# LOC_Os03g50480 (phosphoglucomutase (alpha-D-glucose-1,6-bisphosphate-dependent)) in Oryza sativa

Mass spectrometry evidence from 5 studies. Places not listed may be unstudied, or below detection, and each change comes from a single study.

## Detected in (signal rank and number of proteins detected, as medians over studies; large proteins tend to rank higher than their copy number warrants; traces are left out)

anther — rank 30 of 1700 (1 study)
leaf (Oryza sativa with Magnaporthe oryzae) — rank 39 of 2300 (1 study)
shoot (Oryza sativa with Rhizoctonia solani) — rank 74 of 4300 (1 study)
shoot — rank 76 of 4300 (1 study)
leaf — rank 140 of 2900 (3 studies, 79 to 190)
leaf (Oryza sativa with Schizotetranychus oryzae) — rank 180 of 510 (1 study)

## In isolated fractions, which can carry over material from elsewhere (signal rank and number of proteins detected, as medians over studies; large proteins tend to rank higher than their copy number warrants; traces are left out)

shoot, extracellular vesicles — rank 240 of 3900 (1 study)
shoot, extracellular vesicles (Oryza sativa with Rhizoctonia solani) — rank 220 of 3300 (1 study)